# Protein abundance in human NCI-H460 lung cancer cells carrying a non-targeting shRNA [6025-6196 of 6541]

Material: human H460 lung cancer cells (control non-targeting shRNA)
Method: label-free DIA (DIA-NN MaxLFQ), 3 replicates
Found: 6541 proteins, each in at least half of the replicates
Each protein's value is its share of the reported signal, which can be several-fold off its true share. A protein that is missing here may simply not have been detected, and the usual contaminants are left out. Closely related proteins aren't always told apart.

symbol	accession	description	abundance (ppm)
PAFAH2	Q99487	Platelet-activating factor acetylhydrolase 2, cytoplasmic	8.1
L3MBTL3	Q96JM7	Lethal(3)malignant brain tumor-like protein 3	8.1
KBTBD8	Q8NFY9	Kelch repeat and BTB domain-containing protein 8	8.1
HTT	P42858	Huntingtin	8.1
CCM2	Q9BSQ5	Cerebral cavernous malformations 2 protein	8.1
PIK3R2	O00459	Phosphatidylinositol 3-kinase regulatory subunit beta	8.1
RSAD1	Q9HA92	Radical S-adenosyl methionine domain-containing protein 1, mitochondrial	8.1
EOGT	Q5NDL2	EGF domain-specific O-linked N-acetylglucosamine transferase	8.1
GPD1	P21695	Glycerol-3-phosphate dehydrogenase [NAD(+)], cytoplasmic	8.1
MLXIPL	Q9NP71	Carbohydrate-responsive element-binding protein	8
ZBBX	A8MT70	Zinc finger B-box domain-containing protein 1	8
UBASH3A	P57075	Ubiquitin-associated and SH3 domain-containing protein A	8
ZBTB9	Q96C00	Zinc finger and BTB domain-containing protein 9	8
FAM76A	Q8TAV0	Protein FAM76A	8
WASF1	Q92558	Actin-binding protein WASF1	8
PHYH	O14832	Phytanoyl-CoA dioxygenase, peroxisomal	8
NAA40	Q86UY6	N-alpha-acetyltransferase 40	8
BRIP1	Q9BX63	Fanconi anemia group J protein	8
TCEANC2	Q96MN5	Transcription elongation factor A N-terminal and central domain-containing protein 2	7.9
SLC15A4	Q8N697	Solute carrier family 15 member 4	7.9
ASAP2	O43150	Arf-GAP with SH3 domain, ANK repeat and PH domain-containing protein 2	7.9
CHCHD7	Q9BUK0	Coiled-coil-helix-coiled-coil-helix domain-containing protein 7	7.9
DLK1	P80370	Protein delta homolog 1	7.9
SCLT1	Q96NL6	Sodium channel and clathrin linker 1	7.9
ZEB2	O60315	Zinc finger E-box-binding homeobox 2	7.9
GDPGP1	Q6ZNW5	GDP-D-glucose phosphorylase 1	7.9
LIMK2	P53671	LIM domain kinase 2	7.9
ABITRAM	Q9NX38	Protein Abitram	7.9
ITPR2	Q14571	Inositol 1,4,5-trisphosphate-gated calcium channel ITPR2	7.9
ZNF581	Q9P0T4	Zinc finger protein 581	7.9
PPP2R5B	Q15173	Serine/threonine-protein phosphatase 2A 56 kDa regulatory subunit beta isoform	7.9
ERCC8	Q13216	DNA excision repair protein ERCC-8	7.9
ATAD5	Q96QE3	ATPase family AAA domain-containing protein 5	7.9
KAZN	Q674X7	Kazrin	7.8
SKIC2	Q15477	Superkiller complex protein 2	7.8
BRMS1	Q9HCU9	Breast cancer metastasis-suppressor 1	7.8
PLCL1	Q15111	Inactive phospholipase C-like protein 1	7.8
LENG1	Q96BZ8	Leukocyte receptor cluster member 1	7.8
AGFG2	O95081	Arf-GAP domain and FG repeat-containing protein 2	7.8
CILP2	Q8IUL8	Cartilage intermediate layer protein 2	7.8
TMEM147	Q9BVK8	BOS complex subunit TMEM147	7.8
DNMBP	Q6XZF7	Dynamin-binding protein	7.8
VPS37A	Q8NEZ2	Vacuolar protein sorting-associated protein 37A	7.8
FARP2	O94887	FERM, ARHGEF and pleckstrin domain-containing protein 2	7.8
GLB1L2	Q8IW92	Beta-galactosidase-1-like protein 2	7.8
NES	P48681	Nestin	7.8
CCNY	Q8ND76	Cyclin-Y	7.8
DSC2	Q02487	Desmocollin-2	7.8
LRRC8A	Q8IWT6	Volume-regulated anion channel subunit LRRC8A	7.8
RC3H1	Q5TC82	Roquin-1	7.8
SLC12A6	Q9UHW9	Solute carrier family 12 member 6	7.7
E2F3	O00716	Transcription factor E2F3	7.7
IVNS1ABP	Q9Y6Y0	Influenza virus NS1A-binding protein	7.7
ASB1	Q9Y576	Ankyrin repeat and SOCS box protein 1	7.7
HPS5	Q9UPZ3	BLOC-2 complex member HPS5	7.7
DDR1	Q08345	Epithelial discoidin domain-containing receptor 1	7.7
CCDC28A	Q8IWP9	Coiled-coil domain-containing protein 28A	7.7
C6orf47	O95873	Uncharacterized protein C6orf47	7.7
OSBPL6	Q9BZF3	Oxysterol-binding protein-related protein 6	7.7
RFXAP	O00287	Regulatory factor X-associated protein	7.7
CCP110	O43303	Centriolar coiled-coil protein of 110 kDa	7.7
FBXL4	Q9UKA2	F-box/LRR-repeat protein 4	7.6
NUDT18	Q6ZVK8	8-oxo-dGDP phosphatase NUDT18	7.6
UBXN10	Q96LJ8	UBX domain-containing protein 10	7.6
MAPK7	Q13164	Mitogen-activated protein kinase 7	7.6
MAPKAP1	Q9BPZ7	Target of rapamycin complex 2 subunit MAPKAP1	7.6
ARHGAP19	Q14CB8	Rho GTPase-activating protein 19	7.6
MPDZ	O75970	Multiple PDZ domain protein	7.6
ZNF526	Q8TF50	Zinc finger protein 526	7.6
VGLL4	Q14135	Transcription cofactor vestigial-like protein 4	7.6
MED22	Q15528	Mediator of RNA polymerase II transcription subunit 22	7.5
ITPKC	Q96DU7	Inositol-trisphosphate 3-kinase C	7.5
NEURL4	Q96JN8	Neuralized-like protein 4	7.5
TAB2	Q9NYJ8	TGF-beta-activated kinase 1 and MAP3K7-binding protein 2	7.5
PITPNM1	O00562	Membrane-associated phosphatidylinositol transfer protein 1	7.5
AZI2	Q9H6S1	5-azacytidine-induced protein 2	7.5
PHYKPL	Q8IUZ5	5-phosphohydroxy-L-lysine phospho-lyase	7.5
ZNF865	P0CJ78	Zinc finger protein 865	7.5
FOXJ2	Q9P0K8	Forkhead box protein J2	7.4
RNF167	Q9H6Y7	E3 ubiquitin-protein ligase RNF167	7.4
GPBP1L1	Q9HC44	Vasculin-like protein 1	7.4
GEN1	Q17RS7	Flap endonuclease GEN homolog 1	7.4
RGS19	P49795	Regulator of G-protein signaling 19	7.4
ATRN	O75882	Attractin	7.4
GLCCI1	Q86VQ1	Glucocorticoid-induced transcript 1 protein	7.4
ANKRD50	Q9ULJ7	Ankyrin repeat domain-containing protein 50	7.4
AHCYL2	Q96HN2	Adenosylhomocysteinase 3	7.4
PLPP2	O43688	Phospholipid phosphatase 2	7.4
FHL2	Q14192	Four and a half LIM domains protein 2	7.4
HDAC8	Q9BY41	Histone deacetylase 8	7.4
FNDC3B	Q53EP0	Fibronectin type III domain-containing protein 3B	7.4
NSRP1	Q9H0G5	Nuclear speckle splicing regulatory protein 1	7.4
ZFAND5	O76080	AN1-type zinc finger protein 5	7.4
CAMKK1	Q8N5S9	Calcium/calmodulin-dependent protein kinase kinase 1	7.3
CRTC1	Q6UUV9	CREB-regulated transcription coactivator 1	7.3
ACD	Q96AP0	Adrenocortical dysplasia protein homolog	7.3
PARP16	Q8N5Y8	Protein mono-ADP-ribosyltransferase PARP16	7.3
GCAT	O75600	2-amino-3-ketobutyrate coenzyme A ligase, mitochondrial	7.3
RGPD2	P0DJD1	RANBP2-like and GRIP domain-containing protein 2	7.3
LIAS	O43766	Lipoyl synthase, mitochondrial	7.3
SENP5	Q96HI0	Sentrin-specific protease 5	7.3
ARHGAP45	Q92619	Rho GTPase-activating protein 45	7.3
ZBTB14	O43829	Zinc finger and BTB domain-containing protein 14	7.2
UNK	Q9C0B0	RING finger protein unkempt homolog	7.2
TRIM3	O75382	Tripartite motif-containing protein 3	7.2
ATXN1L	P0C7T5	Ataxin-1-like	7.2
DSTYK	Q6XUX3	Dual serine/threonine and tyrosine protein kinase	7.2
CEP57	Q86XR8	Centrosomal protein of 57 kDa	7.2
TSTD2	Q5T7W7	Thiosulfate sulfurtransferase/rhodanese-like domain-containing protein 2	7.1
TMEM68	Q96MH6	DGAT1/2-independent enzyme synthesizing storage lipids	7.1
OIP5	O43482	Protein Mis18-beta	7.1
SENP2	Q9HC62	Sentrin-specific protease 2	7.1
TEDC1	Q86SX3	Tubulin epsilon and delta complex protein 1	7.1
RAPGEF1	Q13905	Rap guanine nucleotide exchange factor 1	7.1
PIK3CA	P42336	Phosphatidylinositol 4,5-bisphosphate 3-kinase catalytic subunit alpha isoform	7.1
KCTD20	Q7Z5Y7	BTB/POZ domain-containing protein KCTD20	7.1
ECM1	Q16610	Extracellular matrix protein 1	7.1
ZBTB40	Q9NUA8	Zinc finger and BTB domain-containing protein 40	7.1
JMJD4	Q9H9V9	2-oxoglutarate and iron-dependent oxygenase JMJD4	7.1
POMGNT2	Q8NAT1	Protein O-linked-mannose beta-1,4-N-acetylglucosaminyltransferase 2	7
PLCXD1	Q9NUJ7	PI-PLC X domain-containing protein 1	7
CCDC77	Q9BR77	Coiled-coil domain-containing protein 77	7
LRRC8C	Q8TDW0	Volume-regulated anion channel subunit LRRC8C	7
KLHL22	Q53GT1	Kelch-like protein 22	7
CD33	P20138	Myeloid cell surface antigen CD33	7
CRELD1	Q96HD1	Protein disulfide isomerase CRELD1	7
HPS3	Q969F9	BLOC-2 complex member HPS3	7
SPOP	O43791	Speckle-type POZ protein	7
ZNF444	Q8N0Y2	Zinc finger protein 444	7
TLCD3A	Q8TBR7	TLC domain-containing protein 3A	7
SLC66A3	Q8N755	Solute carrier family 66 member 3	7
SMTN	P53814	Smoothelin	6.9
WWC2	Q6AWC2	Protein WWC2	6.9
NCOA4	Q13772	Nuclear receptor coactivator 4	6.9
EPC1	Q9H2F5	Enhancer of polycomb homolog 1	6.9
CDS2	O95674	Phosphatidate cytidylyltransferase 2	6.9
SLC39A6	Q13433	Zinc transporter ZIP6	6.9
AXIN1	O15169	Axin-1	6.9
RSPRY1	Q96DX4	RING finger and SPRY domain-containing protein 1	6.9
TNKS	O95271	Poly [ADP-ribose] polymerase tankyrase-1	6.9
ZNF485	Q8NCK3	Zinc finger protein 485	6.9
PPP1R11	O60927	E3 ubiquitin-protein ligase PPP1R11	6.9
KRIT1	O00522	Krev interaction trapped protein 1	6.9
CCNT2	O60583	Cyclin-T2	6.9
NFKBIA	P25963	NF-kappa-B inhibitor alpha	6.9
INO80B	Q9C086	INO80 complex subunit B	6.8
NR2F6	P10588	Nuclear receptor subfamily 2 group F member 6	6.8
DCUN1D4	Q92564	DCN1-like protein 4	6.8
LRRC8E	Q6NSJ5	Volume-regulated anion channel subunit LRRC8E	6.8
PYGO2	Q9BRQ0	Pygopus homolog 2	6.8
MAGI3	Q5TCQ9	Membrane-associated guanylate kinase, WW and PDZ domain-containing protein 3	6.8
DNAJC16	Q9Y2G8	DnaJ homolog subfamily C member 16	6.8
NEK2	P51955	Serine/threonine-protein kinase Nek2	6.8
SLC25A44	Q96H78	Solute carrier family 25 member 44	6.8
KIFAP3	Q92845	Kinesin-associated protein 3	6.8
ZIC2	O95409	Zinc finger protein ZIC 2	6.8
HIVEP1	P15822	Zinc finger protein 40	6.8
SFXN2	Q96NB2	Sideroflexin-2	6.7
TRMT13	Q9NUP7	tRNA:m(4)X modification enzyme TRM13 homolog	6.7
DTX2	Q86UW9	Probable E3 ubiquitin-protein ligase DTX2	6.7
DNAJB14	Q8TBM8	DnaJ homolog subfamily B member 14	6.7
RIPOR3	Q96MK2	RIPOR family member 3	6.7
TROAP	Q12815	Tastin	6.7
CRTC3	Q6UUV7	CREB-regulated transcription coactivator 3	6.7
RBMS1	P29558	RNA-binding motif, single-stranded-interacting protein 1	6.7
ZNF148	Q9UQR1	Zinc finger protein 148	6.7
FRRS1	Q6ZNA5	Ferric-chelate reductase 1	6.7
NDEL1	Q9GZM8	Nuclear distribution protein nudE-like 1	6.7
ARHGAP12	Q8IWW6	Rho GTPase-activating protein 12	6.7
CDPF1	Q6NVV7	Cysteine-rich DPF motif domain-containing protein 1	6.6
NCEH1	Q6PIU2	Neutral cholesterol ester hydrolase 1	6.6
CEP83	Q9Y592	Centrosomal protein of 83 kDa	6.6